== WNK2, Serine/threonine-protein kinase WNK2 in Homo sapiens ==

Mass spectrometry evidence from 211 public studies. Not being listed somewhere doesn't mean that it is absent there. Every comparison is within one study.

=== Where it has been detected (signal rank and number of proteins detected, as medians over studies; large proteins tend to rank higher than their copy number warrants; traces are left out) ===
prefrontal cortex | no. 1100 of 8500 (1 study)
perirhinal cortex | no. 980 of 4900 (1 study)
CA1 region of hippocampus | no. 1100 of 5300 (1 study)
iPSC-derived retinal pigment epithelium | no. 1400 of 7600 (1 study)
iPSC-derived neural cells | no. 1500 of 8300 (1 study)
entorhinal cortex | no. 1200 of 4800 (1 study)
choroid plexus organoids | no. 1500 of 6300 (1 study)
tear fluid | no. 1000 of 3100 (3 studies, 930 to 1800)
tumor interstitial fluid | no. 940 of 2200 (1 study)
temporal cortex | no. 1400 of 4800 (2 studies, 640 to 2200)
MDA-MB-468 cells | no. 2000 of 8800 (2 studies, 1800 to 2300)
motor cortex | no. 1200 of 3000 (1 study)
white matter | no. 1500 of 4700 (2 studies, 1500 to 1600)
blood | no. 1300 of 3400 (1 study)
hippocampus | no. 1500 of 4200 (3 studies, 1300 to 1600)
sperm | no. 1700 of 5000 (3 studies, 710 to 3400)
KCNR cells | no. 2300 of 8700 (1 study)
hESC-derived organoids | no. 2100 of 7200 (1 study)
right atrium | no. 1800 of 5200 (2 studies, 1800 to 1900)
MAST109 cells | no. 2500 of 8700 (1 study)
iPSC-derived dopaminergic neurons | no. 2600 of 8800 (1 study)
Mast97 cells | no. 2600 of 8700 (1 study)
left atrium | no. 2000 of 5300 (1 study)
Purkinje cells | no. 1600 of 3400 (1 study)
iPSC-derived neuronal cells | no. 2500 of 7600 (1 study)
exocrine pancreas | no. 2400 of 6700 (1 study)
frontal cortex | no. 1800 of 3900 (4 studies, 1600 to 3600)
iPSC-derived neurons | no. 2500 of 7500 (4 studies, 1900 to 3600)
VCaP cells | no. 2300 of 6300 (2 studies, 1500 to 3100)
cerebral cortex | no. 2200 of 5500 (4 studies, 1800 to 2800)
dentate gyrus | no. 2100 of 4900 (1 study)
induced neurons | no. 2600 of 7600 (3 studies, 1600 to 4200)
hippocampal graft (Homo sapiens with Mus musculus) | no. 2600 of 7600 (1 study)
medulloblastoma | no. 2700 of 8200 (1 study)
colorectal cancer organoids | no. 2400 of 6300 (2 studies, 2200 to 2600)
medulloblastoma tumor | no. 2800 of 8300 (1 study)
Flp-In T-REx 293 cells | no. 2800 of 8300 (1 study)
iPSC-derived cortical neurons | no. 2300 of 5500 (2 studies, 910 to 3700)
cerebral organoids | no. 2600 of 6800 (5 studies, 1600 to 3000)
colon organoids | no. 2800 of 7500 (1 study)
cortical organoids | no. 2400 of 5400 (2 studies, 2100 to 2700)
colon goblet cells | no. 2700 of 6800 (1 study)
premotor cortex | no. 2000 of 3700 (1 study)
parietal cortex | no. 2000 of 3700 (1 study)
retinal pigment epithelium | no. 2800 of 7100 (1 study)
occipital cortex | no. 2100 of 3800 (1 study)
iPSC-derived cardiomyocytes | no. 3600 of 11000 (1 study)
anterior lens capsule | no. 2500 of 5500 (1 study)
SW480 cells | no. 3200 of 8500 (2 studies, 2300 to 4100)
Merkel cell carcinoma xenograft tumor (Homo sapiens with Mus musculus) | no. 3600 of 11000 (1 study)
HEK293T cells | no. 3000 of 7500 (12 studies, middle half 2300 to 4300)
RKO cells | no. 3000 of 7100 (4 studies, 2100 to 3800)
transplanted colon organoids | no. 2400 of 4700 (1 study)
K029A cells | no. 3000 of 6600 (1 study)
MEL202 R625G-DEG cells | no. 3300 of 7900 (1 study)
embryonic stem cells | no. 3500 of 9000 (3 studies, 2900 to 3600)
exocrine pancreas parenchyma | no. 2900 of 5900 (1 study)
colorectal adenoma | no. 3000 of 6300 (2 studies, 2500 to 3600)
skeletal muscle | no. 2600 of 4700 (3 studies, 2500 to 3200)
pluripotent stem cell-derived neurons | no. 2500 of 4100 (1 study)
induced pluripotent stem cells | no. 3500 of 7800 (9 studies, middle half 3100 to 3900)
brain | no. 2800 of 5100 (1 study)
vertebra | no. 3000 of 5700 (1 study)
colorectal tumor | no. 4100 of 10000 (1 study)
embryoid bodies | no. 3500 of 7200 (1 study)
VL-17A cells | no. 3200 of 6100 (1 study)
brainstem | no. 2600 of 4000 (1 study)
colon | no. 2800 of 4400 (4 studies, 1900 to 3800)
iPSC-derived midbrain progenitor cells | no. 3400 of 6700 (1 study)
substantia nigra | no. 3100 of 5200 (1 study)
pelvis | no. 3200 of 5400 (1 study)
neural progenitor cells | no. 3500 of 6500 (2 studies, 3100 to 3900)
pancreas | no. 3400 of 6200 (3 studies, 1400 to 3900)
SW620 cells | no. 3900 of 7900 (1 study)
SH-SY5Y cells | no. 3900 of 7900 (4 studies, 2700 to 4500)
left ventricle | no. 3500 of 6100 (2 studies, 2100 to 4800)
SW1463 cells | no. 4200 of 8600 (1 study)
KM12L4a cells | no. 3400 of 5600 (1 study)
tumor | no. 3600 of 6200 (1 study)
pancreatic islets | no. 3900 of 6900 (1 study)
skin tumor | no. 3700 of 6500 (1 study)
Huh7 cells | no. 3900 of 6900 (2 studies, 2000 to 5700)
HAP1 cells | no. 4000 of 7200 (6 studies, 3100 to 5400)
HEK293 cells | no. 3800 of 6500 (8 studies, middle half 3500 to 4600)
lymphoma cell lines | no. 4500 of 9100 (1 study)
MelJuSo cells | no. 3900 of 6700 (1 study)
Calu-3 cells (Homo sapiens with Severe acute respiratory syndrome coronavirus 2) | no. 4100 of 7400 (1 study)
KBM-7 cells | no. 4200 of 7500 (1 study)
Ishikawa cells | no. 4000 of 6800 (1 study)
BT-20 cells | no. 4400 of 8100 (1 study)
LGG275 astrocytoma cells | no. 3600 of 5300 (1 study)
double-positive cells | no. 3700 of 5800 (1 study)
brain organoids (Homo sapiens with Oropouche virus) | no. 3600 of 5200 (1 study)
OVCAR-8 cells | no. 3900 of 6000 (1 study)
neurons | no. 3800 of 5800 (1 study)
K562 cells | no. 4500 of 7900 (2 studies, 4000 to 5000)
aortic smooth muscle cells | no. 3700 of 5300 (1 study)
U2OS cells | no. 4100 of 6400 (1 study)
HT-29 cells | no. 4900 of 9100 (3 studies, 2100 to 5500)
telencephalic organoids | no. 4000 of 5900 (1 study)
LS180 cells | no. 5400 of 11000 (1 study)
QBI-293 cells | no. 4400 of 7000 (1 study)
HepG2 cells | no. 4800 of 8200 (9 studies, middle half 3400 to 5000)
ovarian tumor | no. 4500 of 7300 (1 study)
GP2d cells | no. 4200 of 6200 (1 study)
HCT116 cells | no. 5000 of 8400 (2 studies, 3500 to 6500)
Hep3B2.1-7 cells | no. 4400 of 6600 (1 study)
MCF7 cells | no. 5000 of 8300 (3 studies, 2100 to 5400)
SNU-423 cells | no. 4400 of 6600 (1 study)
LS1034 cells | no. 4900 of 7900 (1 study)
MCF7 and T47D cells | no. 4700 of 7400 (1 study)
hepatic stellate cells | no. 4500 of 6400 (1 study)
Huh7 cells (Homo sapiens with MERS coronavirus) | no. 4600 of 6900 (1 study)
MDA-MB-231 cells | no. 4700 of 6900 (2 studies, 2900 to 6400)
OCI-Ly1 cells | no. 5000 of 7900 (1 study)
22Rv1 cells | no. 4900 of 7300 (1 study)
foreskin fibroblasts | no. 5000 of 7200 (1 study)
D283 Med cells | no. 5900 of 9600 (1 study)
NCI-H660 cells | no. 5800 of 9500 (1 study)
prostate cancer cells | no. 6200 of 9600 (1 study)
MIA PaCa-2 cells | no. 5900 of 8600 (1 study)
head and neck squamous cell carcinoma tumor | no. 6100 of 9200 (1 study)
1321N1 cells | no. 7200 of 11000 (1 study)

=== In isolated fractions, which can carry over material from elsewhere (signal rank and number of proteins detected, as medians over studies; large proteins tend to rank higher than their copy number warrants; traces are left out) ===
hippocampus, RIPA buffer extract | no. 630 of 4200 (1 study)
hippocampus, lysis buffer extract | no. 660 of 4300 (1 study)
cerebral cortex, synaptoneurosomes | no. 880 of 5400 (1 study)
angular gyrus, sarkosyl-insoluble fraction | no. 1200 of 7500 (1 study)
retina, lysis buffer extract | no. 990 of 4400 (1 study)

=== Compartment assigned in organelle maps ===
actin cytoskeleton, cytosol | HEK293 cells
cytosol, including cytoskeleton | HCC827 cells
cytosol | HEK293 cells
plasma membrane | iNeurons

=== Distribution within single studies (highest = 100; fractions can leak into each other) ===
endometrium cancer cell lines 100, large intestine cancer cell lines 65, breast cancer cell lines 56, prostate cancer cell lines 49, down to thyroid cancer cells 17
HCC1187 cells 100, HCC70 cells 40, HCC1937 cells 37, HCC1954 cells 32, down to HCC1569 cells 18
SUM185PE cells 100, HCC2157 cells 69, MDA-MB-468 cells 58, HCC1599 cells 53, down to MDA-MB-453 cells 27
induced pluripotent stem cells 100, embryoid bodies 71, foreskin fibroblasts 34
embryoid bodies 100, embryonic stem cells 93, foreskin fibroblasts 51
embryonic stem cells 100, embryoid bodies 69, foreskin fibroblasts 48
697 cells 100, Jurkat cells 93, Kasumi-2 cells 69, PF-382 cells 57, down to CCRF-HSB-2 cells 7
HEK293T cells 100, CAL-33 cells 75, SK-N-AS cells 55, Jurkat cells 44

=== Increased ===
human Calu-3 cells | SARS-CoV-2 infection (24 h) vs mock | 1.6× (n=3)
human cerebral organoids derived from stem cells | day 43 vs day 0 of differentiation | 1.6× (n=4)
human cerebral organoids derived from stem cells | day 70 vs day 0 of differentiation | 2.2× (n=4)
human cerebral organoids derived from stem cells | day 120 vs day 0 of differentiation | 2× (n=4)
10-week cortical organoids differentiated from human induced pluripotent stem cells vs human induced pluripotent stem cells (UCLiOO017-A-1 line) | cortical organoids (IDMA medium) vs undifferentiated iPSCs | 2× (n=3)
10-week cortical organoids differentiated from human induced pluripotent stem cells vs human induced pluripotent stem cells (UCLiOO017-A-1 line) | cortical organoids (BrainPhys medium) vs undifferentiated iPSCs | 1.6× (n=3)
human neural stem cells differentiated in culture for 14 days vs human neural stem cells in culture | 14 days of differentiation (PBS) vs undifferentiated | 2.2× (n=3)
human neocortex-derived neuroepithelial stem cell cultures | 30 days of differentiation vs undifferentiated stem cells | 2× (n=3)
human neocortex-derived neuroepithelial stem cell cultures | 60 days of differentiation vs undifferentiated stem cells | 2.4× (n=3)
human neocortex-derived neuroepithelial stem cell cultures | 90 days of differentiation vs undifferentiated stem cells | 2.6× (n=3)
human neocortex-derived neuroepithelial stem cell cultures | 120 days of differentiation vs undifferentiated stem cells | 2.4× (n=2)
human Huh7 hepatoma cells | MERS-CoV infection (24 h) vs mock | 1.6× (n=3)
human hiPSC-derived Ngn2-induced neurons vs human hiPSCs | Ngn2-induced neurons (18 days) vs hiPSCs | 4.7× (n=2)
human iPSC-derived NGN2-induced glial-free excitatory neurons (igNeurons) differentiated from iPSCs | 9 days of differentiation vs undifferentiated iPSCs | 2.1× (n=3)
human iPSC-derived NGN2-induced glial-free excitatory neurons (igNeurons) differentiated from iPSCs | day 15 vs day 9 of differentiation | 1.5× (n=3)
human iPSC-derived NGN2-induced glial-free excitatory neurons (igNeurons) differentiated from iPSCs | day 40 neurons vs undifferentiated iPSCs | 3.1× (n=3)
human iPSC-derived cells carrying doxycycline-inducible NGN2, cultured feeder-free | day 7 of neuronal induction vs undifferentiated iPSCs | 2.3× (n=3)
human iPSC-derived cells carrying doxycycline-inducible NGN2, cultured feeder-free | day 14 of neuronal induction vs undifferentiated iPSCs | 2.4× (n=3)
human induced pluripotent stem cells 201B7 vs human dermal fibroblasts HDF1388 in culture | iPSC 201B7 vs parental dermal fibroblasts | quantified only in iPSC (n=3)
human KOLF2.1J iPSCs differentiated into neurons in culture | day 10 of neuronal differentiation vs undifferentiated iPSCs | 1.8× (n=5)
human KOLF2.1J iPSCs differentiated into neurons in culture | day 14 of neuronal differentiation vs undifferentiated iPSCs | 2.5× (n=5)
human KOLF2.1J iPSCs differentiated into neurons in culture | day 21 of neuronal differentiation vs undifferentiated iPSCs | 2.7× (n=5)
human KOLF2.1J iPSCs differentiated into neurons in culture | day 28 of neuronal differentiation vs undifferentiated iPSCs | 2.5× (n=5)
human LUHMES cells differentiated towards neurons in culture | day 15 of differentiation vs day 0, wild type | 1.9× (n=3)
early-stage non-small cell lung cancer tumours | squamous cell carcinoma vs adenocarcinoma | 1.9× (n=32)
early-stage non-small cell lung cancer tumours | large cell neuroendocrine carcinoma vs adenocarcinoma | 2.1× (n=10)
human MIA PaCa-2 pancreatic cancer cells | JPH203 plus MK-2206 vs JPH203 alone | 1.7× (n=3)
primary human myotubes differentiated in culture from skeletal muscle myoblasts in serum-free medium | IGF1 supplementation vs none, day 3 of differentiation | 4.2× (n=4)
primary human myotubes differentiated in culture from skeletal muscle myoblasts in serum-free medium | IGF1 supplementation vs none, day 5 of differentiation | 1.6× (n=4)
primary human myotubes differentiated in culture from skeletal muscle myoblasts in serum-free medium | day 10 vs day 1 of differentiation, without IGF1 | quantified only in -IGF1 day 10 (n=4)
primary human myotubes differentiated in culture from skeletal muscle myoblasts in serum-free medium | day 10 vs day 1 of differentiation, with IGF1 | quantified only in +IGF1 day 10 (n=4)

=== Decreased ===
differentiated epithelial cells of human colon organoids grown in vitro vs stem cells of human colon organoids grown in vitro | differentiated cells vs stem cells | 1.7× (n=3)
embryoid bodies differentiated from human hi12 iPSCs vs human hi12 induced pluripotent stem cells | embryoid bodies vs iPSCs | 1.4× (n=3)
embryoid bodies differentiated from human HS980 embryonic stem cells vs human HS980 embryonic stem cells | embryoid body differentiation vs undifferentiated stem cells | 1.5× (n=3)
human H9 embryonic stem cells grown on Matrigel after passage on mouse feeder fibroblasts | DAP5 shRNA knockdown vs non-targeting shRNA | 3.4× (n=4)
microdissected parenchymal regions of pancreas from pancreatic ductal adenocarcinoma patients | neoplastic parenchyma vs histologically healthy acinar parenchyma | 2.4× (n=9)
laser-microdissected epithelial cells from human fallopian tube lesions and high-grade serous carcinoma | STIL vs FOXJ1-negative epithelium | 1.8× (n=8)
laser-microdissected epithelial cells from human fallopian tube lesions and high-grade serous carcinoma | invasive carcinoma vs FOXJ1-negative epithelium | 2.5× (n=6)
human HEK293T cells | miR-34a vs negative control siRNA | 1.8× (n=5)
human HEK293T cells | abasic-modified miR-34a vs negative control siRNA | 1.7× (n=5)
human HEK293T cells | MG132 vs DMSO in cysteine-free medium | 1.6× (n=4)
H9 human embryonic stem cells differentiating into induced neurons by NGN2 induction | day 4 vs day 0 of neuronal differentiation | 1.8× (n=2)
H9 human embryonic stem cells differentiating into induced neurons by NGN2 induction | day 6 vs day 0 of neuronal differentiation | 2.3× (n=2)
H9 human embryonic stem cells differentiating into induced neurons by NGN2 induction | day 8 vs day 0 of neuronal differentiation | 2.4× (n=2)
H9 human embryonic stem cells differentiating into induced neurons by NGN2 induction | day 10 vs day 0 of neuronal differentiation | 3.1× (n=2)
H9 human embryonic stem cells differentiating into induced neurons by NGN2 induction | day 12 vs day 0 of neuronal differentiation | 3.5× (n=2)
human iPSC-derived endothelial cells vs human induced pluripotent stem cells | iPSC-derived endothelial cells (day 21) vs undifferentiated iPSCs | quantified only in iPSC (n=3)
human induced pluripotent stem cells differentiated into keratinocytes in culture | day 17 of differentiation vs day 0 | 4.2× (n=5)
human Ff-I01 iPSCs differentiated into hepatocyte-like cells in 2D culture | day 17 of differentiation vs day 0 iPSCs | 18× (n=2)
human K029A melanoma cells | chronic BRAF-inhibitor resistant vs parental, both DMSO-treated | 12× (n=3)
human LM3 hepatocellular carcinoma cells | MALAT1 knockdown vs negative control | quantified only in control (n=3)
human LNCaP cells | compound T (48 h) vs DMSO | 1.5× (n=3)
human MCF7 breast cancer cells | STARD7 shRNA knockdown vs control shRNA | 2.3× (n=3)
human MIA PaCa-2 pancreatic cancer cells | JPH203 vs untreated | 1.6× (n=3)
formalin-fixed paraffin-embedded pancreas tissue from people | pancreatoblastoma vs normal | 2× (n=9)
pancreatic cells differentiated in vitro from human embryonic stem cell line HUES8 | day 59 duct-like organoids vs day 13 pancreatic progenitors | 3.1× (n=3)
human naive pluripotent stem cells differentiated in 2D culture toward trophectoderm | 2% DMSO vs N2B27 medium without DMSO | 1.6×
tissue-engineered human veins | reconditioning with whole blood vs decellularized | 1.7× (n=15)

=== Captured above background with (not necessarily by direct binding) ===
streptavidin pull-downs of biotinylated proteins from human Flp-In T-REx HEK293 cells | TurboID-TTC5 pull-down vs untagged cells, both DMSO | 2.4× (n=2)
anti-GFP pull-downs from human HEK293 cells | GFP-NRBP1 pull-down vs wild-type cells (no GFP), both treated with 0.5 M sorbitol for 30 min | quantified only in GFP-NRBP1 sorbitol (n=5, technical repeats)
anti-GFP pull-downs from human HEK293T cells transiently expressing GFP-fusion proteins | GFP-TRIB3 pull-down vs GFP alone | quantified only in TRIB3 WT (n=3)
anti-GFP pull-downs from human HEK293T cells transiently expressing GFP-fusion proteins | GFP-TRIB3 N-terminal deletion pull-down vs GFP alone | quantified only in TRIB3 dN (n=3)
streptavidin pull-downs of biotinylated proteins from human HEK293T cells | APEX2-HspB2 with equimolar HspB3 vs APEX2-NLS control | quantified only in HspB2 + HspB3 equimolar (n=2)

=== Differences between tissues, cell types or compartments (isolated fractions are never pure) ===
cortical brain tissue of healthy adult humans | isolated cerebral vessels vs bulk cortical tissue | 6.2× lower (n=4)
Homo sapiens | fibroblasts vs iPSCs | 2.9× lower (n=3)
Homo sapiens | foreskin fibroblasts vs H9 embryonic stem cells | 1.8× lower (n=3)
Homo sapiens | foreskin fibroblasts vs HS980 embryonic stem cells | 2.1× lower (n=3)
human HEK293T cells expressing cleavable epitope-tagged REEP5 | microsomes vs cell lysate | 1.4× lower (n=3)
Homo sapiens | islets vs exocrine tissue, non-pregnant | 1.9× lower (n=6)

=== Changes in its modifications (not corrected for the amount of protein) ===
S1739 phosphorylation (F8W9F9): human pluripotent stem cells differentiating into cerebral organoids | 4 days vs 0 min of differentiation | 2.2× lower (n=4)
S1739 phosphorylation (F8W9F9): human pluripotent stem cells differentiating into cerebral organoids | 8 days vs 0 min of differentiation | 1.7× lower (n=4)
S1740 phosphorylation (F8W9F9): human pluripotent stem cells differentiating into cerebral organoids | 4 days vs 0 min of differentiation | 1.9× lower (n=4)
S1740 phosphorylation (F8W9F9): human pluripotent stem cells differentiating into cerebral organoids | 8 days vs 0 min of differentiation | 1.6× lower (n=4)
S1777 phosphorylation (Q9Y3S1): human SW-480 colorectal adenocarcinoma cells | LB-100 (4 µM, 12 h) vs untreated | 1.8× higher (n=4)
S1817 and/or S1818 phosphorylation (Q9Y3S1): human HEK293 cells | 14H SGK inhibitor vs DMSO, both with IGF1 | 1.6× lower (n=3)
S1862 phosphorylation (Q9Y3S1): human A549 cells | HBSS starvation (1 h) vs fed DMEM | 2× higher (n=6)
S1889 phosphorylation (Q9Y3S1): human BT-474 cells | 10% serum (10 min) vs untreated | 1.8× lower (n=4)
S1889 phosphorylation (Q9Y3S1): human hepatocellular carcinoma cells, phosphopeptide-enriched | glucagon vs vehicle | 5.4× higher (n=4)
S1889 phosphorylation (Q9Y3S1): human WTC11 induced pluripotent stem cells in pluripotency medium | hypertonic shock for 5 min vs untreated control | 4.1× higher (n=4)
S2067 phosphorylation (Q9Y3S1): human DLD-1 cells | 10% serum (10 min) vs untreated | 9.1× lower (n=4)
S49 phosphorylation (Q9Y3S1): human BT-474 cells | 10% serum (10 min) vs untreated | 110× lower (n=4)
S49 phosphorylation (Q9Y3S1): human MIA PaCa-2 cells | 10% serum (10 min) vs untreated | 260× lower (n=4)
S560 phosphorylation (Q9Y3S1): human MIA PaCa-2 pancreatic cancer cells | MRTX1257 (24 h) vs DMSO | 1.8× lower (n=4)
S560 phosphorylation (F8W9F9): human pluripotent stem cells differentiating into cerebral organoids | 4 days vs 0 min of differentiation | 1.5× lower (n=4)
S560 phosphorylation (F8W9F9): human pluripotent stem cells differentiating into cerebral organoids | 8 days vs 0 min of differentiation | 1.3× lower (n=4)